Mitochondrial-processing peptidase subunit beta (Pmpcb), Mus musculus (entries 1 to 184 of 369)

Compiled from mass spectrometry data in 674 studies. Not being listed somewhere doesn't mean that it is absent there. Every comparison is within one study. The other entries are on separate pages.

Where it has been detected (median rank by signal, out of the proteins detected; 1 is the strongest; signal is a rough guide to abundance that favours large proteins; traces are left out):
  kidney tubules  #94 of 6100 (2 studies, 78 to 110)
  Y1 cells  #440 of 3400 (1 study)
  mIMCD-3 cells  #670 of 5100 (2 studies, 630 to 700)
  Neuro-2a cells  #690 of 5200 (4 studies, 600 to 850)
  right ventricle  #680 of 4800 (4 studies, 520 to 2600)
  left ventricle  #710 of 4700 (6 studies, 520 to 2600)
  orthotopic ovarian tumor  #320 of 930 (1 study)
  small intestine epithelium  #720 of 4200 (2 studies, 590 to 850)
  hepatocytes  #790 of 4900 (4 studies, 510 to 1300)
  kidney medullary cells  #730 of 4200 (1 study)
  MEF cells  #830 of 5100 (1 study)
  hepatoma cells  #1100 of 8600 (1 study)
  gonadal adipose tissue  #940 of 6400 (1 study)
  skeletal muscle fibers  #520 of 1800 (1 study)
  iKras PDAC cells  #890 of 5100 (1 study)
  intestinal epithelial cells  #1100 of 7300 (1 study)
  heart infarct border zone  #700 of 2900 (1 study)
  lung adenocarcinoma cells  #960 of 5500 (1 study)
  small cell lung cancer cells  #990 of 5700 (1 study)
  B16-F10 cells  #1100 of 7400 (1 study)
  soleus muscle  #880 of 4500 (6 studies, 590 to 1500)
  sperm  #860 of 4200 (3 studies, 770 to 1300)
  gonadal white adipocytes  #1200 of 7600 (1 study)
  neuroblastoma tumor  #1200 of 8200 (2 studies, 940 to 1600)
  posterior presomitic mesoderm  #1200 of 7400 (1 study)
  colon epithelium (Mus musculus with Citrobacter rodentium)  #1100 of 6300 (1 study)
  BV-2 cells  #1100 of 6000 (5 studies, 930 to 1400)
  KP-1 cells  #870 of 3600 (1 study)
  heart  #880 of 3700 (32 studies, middle half 720 to 980)
  LLC cells  #1100 of 5500 (1 study)
  thymus  #1300 of 7800 (3 studies, 960 to 2500)
  N9 microglia  #1200 of 6300 (1 study)
  midbrain  #1100 of 5100 (1 study)
  immortalized macrophages  #870 of 3400 (2 studies, 730 to 1000)
  brown adipose tissue  #860 of 3300 (9 studies, middle half 740 to 1100)
  IMG microglial cells  #1300 of 7700 (2 studies, 1200 to 1400)
  pancreas  #1300 of 7400 (2 studies, 470 to 2100)
  NSC-34 cells  #1200 of 6300 (1 study)
  large intestine  #1300 of 7300 (1 study)
  subcutaneous white adipose tissue  #1200 of 5900 (2 studies, 1000 to 1300)
  anterior presomitic mesoderm  #1300 of 7500 (1 study)
  somites  #1300 of 7500 (1 study)
  muscle stem cells  #1200 of 5900 (2 studies, 680 to 1700)
  spleen B cells  #1200 of 5900 (2 studies, 1100 to 1300)
  subcutaneous adipose tissue  #1300 of 6200 (2 studies, 730 to 1800)
  adipose tissue  #1300 of 6500 (1 study)
  C2C12 cells  #1200 of 6100 (2 studies, 960 to 1500)
  hematopoietic progenitor cells  #1300 of 6600 (1 study)
  heart left ventricle  #830 of 2500 (8 studies, middle half 560 to 960)
  visceral adipose tissue  #1300 of 6300 (2 studies, 710 to 1900)
  colon epithelial cells  #1100 of 4700 (5 studies, 830 to 1300)
  immortalized bone marrow-derived macrophages  #1200 of 5100 (3 studies, 1100 to 1300)
  left atrium  #1200 of 5300 (2 studies, 800 to 1700)
  blood progenitor cells  #1500 of 8300 (1 study)
  activated B cells  #1500 of 7800 (2 studies, 1200 to 1800)
  jejunum  #1300 of 5400 (3 studies, 1200 to 1800)
  skeletal muscle  #1000 of 3500 (12 studies, middle half 850 to 1400)
  right atrium  #1300 of 5500 (2 studies, 920 to 1600)
  CGR8 cells  #1300 of 6000 (1 study)
  blastocyst  #1100 of 4300 (4 studies, 880 to 1300)
  cardiac outflow tract  #1400 of 6200 (1 study)
  liver  #1200 of 4600 (86 studies, middle half 960 to 1500)
  intestinal organoids  #1200 of 4600 (3 studies, 1000 to 1700)
  preosteoclasts  #1300 of 5600 (1 study)
  RAW264.7 cells  #1300 of 5300 (3 studies, 81 to 1700)
  spermatogonia  #1400 of 5900 (2 studies, 980 to 1800)
  kidney  #1300 of 5100 (25 studies, middle half 1100 to 1400)
  bEnd.3 cells  #1300 of 5300 (2 studies, 1100 to 1500)
  oocytes  #1100 of 3700 (3 studies, 690 to 2100)
  ovary  #1500 of 6900 (2 studies)
  diaphragm  #1400 of 6100 (1 study)
  activated CD4+ T cells  #1200 of 4600 (2 studies)
  round spermatids  #1400 of 6100 (2 studies, 1200 to 1700)
  testis  #1300 of 5200 (9 studies, middle half 1200 to 1600)
  hippocampal neurons  #1600 of 7300 (2 studies, 1400 to 1800)
  tendon  #1100 of 3600 (1 study)
  retinal progenitor cells  #1300 of 4700 (1 study)
  splenic red pulp macrophages  #1500 of 6400 (1 study)
  naive CD4+ T cells  #1200 of 3800 (3 studies, 1100 to 2100)
  spinal cord macrophages  #1700 of 8400 (1 study)
  MIN6 cells  #1400 of 5600 (2 studies, 1100 to 1800)
  naive CD8+ T cells  #1300 of 4700 (2 studies, 880 to 1800)
  KPK cells  #1200 of 3700 (1 study)
  stomach  #1700 of 7700 (3 studies, 1400 to 1900)
  ML-1 cells  #1600 of 7000 (1 study)
  gastruloids  #1400 of 5000 (1 study)
  E0771 cells  #1500 of 6000 (1 study)
  spermatocytes  #1600 of 7000 (1 study)
  cardiomyocytes  #830 of 1800 (3 studies, 580 to 990)
  osteoclasts  #1100 of 3400 (1 study)
  B16 cells  #1500 of 5600 (1 study)
  dentate gyrus  #1400 of 4700 (1 study)
  J774A.1 cells  #1500 of 5900 (1 study)
  astrocytes  #1600 of 6800 (2 studies, 1500 to 1800)
  pancreatic islets  #1700 of 7200 (4 studies, 1300 to 2300)
  reprogrammed hepatocytes  #1200 of 3800 (1 study)
  NIH-3T3 cells  #1300 of 4600 (8 studies, middle half 1000 to 1800)
  fibroblasts  #1600 of 6400 (2 studies, 1100 to 2000)
  primary myoblasts  #1400 of 5000 (2 studies, 880 to 2000)
  rectus femoris muscle  #1000 of 2700 (1 study)
  Pfa1 embryonic fibroblasts  #1100 of 2800 (1 study)
  head  #1500 of 5800 (1 study)
  GT1-7 cells  #1200 of 3700 (1 study)
  T cells  #1600 of 6100 (3 studies, 1200 to 2000)
  glomeruli  #2000 of 9700 (1 study)
  CD8+ T cells  #1600 of 6100 (14 studies, middle half 1400 to 2000)
  γδT17 cells  #1600 of 6100 (1 study)
  C2C12 myotubes  #1200 of 3700 (4 studies, 930 to 1900)
  bone marrow  #1600 of 6200 (3 studies, 1200 to 1900)
  gastrocnemius muscle  #1200 of 3400 (4 studies, 270 to 1200)
  spinal cord neural stem cells  #1500 of 5400 (1 study)
  tenocytes  #1700 of 6200 (1 study)
  Hoxb8-derived macrophages  #1500 of 5100 (2 studies)
  Purkinje cells  #1100 of 2600 (1 study)
  primary hepatocytes  #1500 of 4900 (2 studies, 1100 to 1800)
  embryonic fibroblasts  #1500 of 4800 (26 studies, middle half 1200 to 1700)
  cortex  #1600 of 5400 (2 studies, 960 to 2200)
  leukemia stem cells  #1700 of 6100 (2 studies, 1300 to 2000)
  MutuDC cells  #1700 of 6400 (1 study)
  LM3 cells  #1600 of 5800 (1 study)
  marginal zone B cells  #1500 of 4900 (1 study)
  pancreatic cancer organoids  #1500 of 5100 (1 study)
  splenic marginal zone B cells  #1500 of 4900 (1 study)
  alveolar type 2 cells  #1300 of 3700 (1 study)
  Pfa1 cells  #1400 of 4100 (1 study)
  cerebellum  #1700 of 6000 (7 studies, 1100 to 2600)
  spleen T cells  #1300 of 3300 (1 study)
  Hoxb8 progenitor cells  #1500 of 4800 (1 study)
  macrophages  #1700 of 5500 (2 studies, 1600 to 1700)
  MPC3 cells  #1100 of 2500 (1 study)
  CLU177 cells  #1500 of 4100 (1 study)
  embryonic stem cells  #1600 of 4900 (25 studies, middle half 1100 to 1900)
  cortical neurons (Mus musculus with West Nile virus)  #1600 of 4800 (1 study)
  tibialis anterior muscle  #1100 of 2400 (2 studies, 1000 to 1200)
  podocytes  #1700 of 5500 (2 studies, 1600 to 1700)
  cytotoxic T cells  #1900 of 6600 (5 studies, 1300 to 2400)
  kidney glomerulus  #2200 of 8800 (1 study)
  brain endothelial cells  #1500 of 4300 (5 studies, 1000 to 3600)
  colon (Mus musculus with Citrobacter rodentium)  #1600 of 4700 (1 study)
  neural stem cells  #1400 of 3600 (4 studies, 760 to 2200)
  cortical cultures  #1500 of 4200 (1 study)
  forebrain excitatory neurons  #1600 of 4700 (1 study)
  activated splenocytes  #1600 of 5000 (1 study)
  cortical astrocytes  #1900 of 6500 (1 study)
  small intestine  #1800 of 6000 (2 studies, 1700 to 2000)
  type II pneumocytes  #940 of 1600 (1 study)
  cortical neurons  #1800 of 5800 (6 studies, 300 to 3000)
  CD4+ T cells  #2000 of 7100 (7 studies, 770 to 2900)
  lung fibroblasts  #2000 of 7100 (1 study)
  NCU10K cells  #1400 of 3600 (1 study)
  peritoneal macrophages  #2000 of 6800 (1 study)
  cultured hippocampal neurons  #1600 of 4400 (1 study)
  liver-recruited macrophages  #1600 of 4600 (1 study)
  lymph node T cells  #2000 of 7000 (1 study)
  BMA3.1A7 cells  #1800 of 5500 (1 study)
  bone marrow-derived dendritic cells (Mus musculus with Murine coronavirus)  #1200 of 2600 (1 study)
  pre-B cells  #1300 of 3100 (1 study)
  microglia  #1800 of 5600 (10 studies, middle half 910 to 2100)
  pancreatic epithelial cells  #1800 of 5400 (1 study)
  intestinal crypts  #1600 of 4100 (1 study)
  nucleus pulposus  #1600 of 4300 (1 study)
  muscle  #1500 of 3500 (2 studies, 1400 to 1500)
  quadriceps muscle  #1400 of 3100 (3 studies, 1300 to 1900)
  cultured microglia  #2100 of 7000 (1 study)
  inhibitory forebrain neurons  #1500 of 3800 (1 study)
  MH22a cells  #2000 of 6300 (1 study)
  epididymal white adipose tissue  #1700 of 4800 (3 studies, 1100 to 1800)
  lymph node fibroblastic reticular cells  #1300 of 2800 (1 study)
  ileum  #2000 of 6100 (1 study)
  bone marrow-derived macrophages  #1700 of 4300 (12 studies, middle half 1200 to 2200)
  pluripotent stem cells  #2100 of 7000 (1 study)
  spinal cord stem cell cultures  #1800 of 4900 (1 study)
  T-cell blasts  #1600 of 4100 (1 study)
  spleen  #2100 of 6600 (11 studies, middle half 1500 to 2400)
  CT26 cells  #1200 of 2100 (1 study)
  morula  #1700 of 4300 (2 studies, 1600 to 1800)
  proximal colon  #2000 of 5900 (1 study)
  muscle satellite cells  #1300 of 2700 (1 study)
  bone marrow-derived macrophages (Mus musculus with Mycobacterium avium)  #1200 of 2100 (1 study)
  pancreatic beta cells  #1400 of 2700 (2 studies, 460 to 2300)
  striatum  #2000 of 5700 (7 studies, 320 to 2600)
  pancreatic cancer cells  #2200 of 7100 (1 study)
  gastric epithelial cells  #1800 of 4400 (1 study)
  Hepa 1-6 cells  #2100 of 6100 (2 studies, 1600 to 2500)